== ACAA2 (Acetyl-CoA acyltransferase 2), Chlorocebus sabaeus [A0A0D9RZN3] ==

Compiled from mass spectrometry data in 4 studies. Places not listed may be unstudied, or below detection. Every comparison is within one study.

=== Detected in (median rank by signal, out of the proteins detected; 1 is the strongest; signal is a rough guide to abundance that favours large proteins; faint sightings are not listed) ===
- Vero E6 cells (Chlorocebus sabaeus with Severe acute respiratory syndrome coronavirus 2) [no. 840 of 4400 (3 studies, 210 to 850)]
- COS-7 cells [no. 1200 of 7900 (1 study)]
- Vero E6 cells [no. 1000 of 5100 (2 studies, 810 to 1300)]